NCBP Eukaryotic translation initiation factor NCBP, Oryza sativa

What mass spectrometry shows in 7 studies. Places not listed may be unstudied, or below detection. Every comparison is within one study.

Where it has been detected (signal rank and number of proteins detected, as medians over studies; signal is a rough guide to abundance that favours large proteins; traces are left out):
- anther; #1000 of 1600 (1 study)
- seed; #2200 of 6000 (1 study)
- shoot; #2200 of 4300 (1 study)
- shoot (Oryza sativa with Rhizoctonia solani); #2200 of 4300 (1 study)
- leaf; #3800 of 6200 (5 studies, 690 to 4400)

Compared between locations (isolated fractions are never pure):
- seed vs leaf, in Oryza sativa: 2x higher (n=3)